== Streptomyces coelicolor SCO4776 (Serine/threonine protein kinase) ==

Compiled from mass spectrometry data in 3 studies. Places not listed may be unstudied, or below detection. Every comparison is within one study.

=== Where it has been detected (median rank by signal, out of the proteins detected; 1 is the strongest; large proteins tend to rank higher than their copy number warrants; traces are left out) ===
* cultured cells; no. 1200 of 1900 (2 studies, 1000 to 1300)

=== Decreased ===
* Streptomyces coelicolor colonies grown on SFM agar | strain 2H1I vs wild type | 1.5-fold (n=3)
* Streptomyces coelicolor colonies grown on SFM agar | strain 9H1A vs wild type | 1.6-fold (n=3)